**Mus musculus Slc19a2 (Thiamine transporter 1)**

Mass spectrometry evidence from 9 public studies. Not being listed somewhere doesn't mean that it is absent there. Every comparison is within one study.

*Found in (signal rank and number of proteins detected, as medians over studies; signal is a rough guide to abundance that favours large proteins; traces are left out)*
NIH-3T3 cells [#3900 of 6800 (1 study)]
embryonic stem cells [#4000 of 6400 (3 studies, 2600 to 5400)]
CD8+ T cells [#4200 of 6700 (1 study)]

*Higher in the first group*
CD3/CD28 activation for 24 h vs non-stimulated, empty vector [primary CD4+ T cells from mice transduced with an empty vector]: 2.6× (n=4)
CD3/CD28 activation for 48 h vs non-stimulated, empty vector [primary CD4+ T cells from mice transduced with an empty vector]: 2.4× (n=4)
wild-type C. rodentium-attached cells (6 dpi) vs uninfected [EpCAM+ colonic epithelial cells sorted from distal colon of C57BL/6 mice]: 1.4× (n=3)
Usp30 knockout vs wild type, IL-2 maintained [in vitro activated cytotoxic T lymphocytes from mouse, maintained in IL-2]: 1.7× (n=4)
CYLD-deficient vs wild-type, day 3 of reprogramming [mouse embryonic fibroblasts and early iPSC colonies during reprogramming with Yamanaka factors]: 1.7× (n=3)
CYLD-deficient vs wild-type, day 4 of reprogramming [mouse embryonic fibroblasts and early iPSC colonies during reprogramming with Yamanaka factors]: 1.9× (n=3)

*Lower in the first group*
quizartinib (24 h) vs untreated [mouse Ba/F3 cells expressing FLT3-ITD with the insertion in the juxtamembrane domain]: 1.8× (n=4)
day 3 vs day 0 of reprogramming, CYLD-deficient [mouse embryonic fibroblasts and early iPSC colonies during reprogramming with Yamanaka factors]: 1.5× (n=3)
hepatocyte Tsc1 knockout with RagA GTP vs wild type [livers of adult female mice after 24 h fasting]: 1.5× (n=4)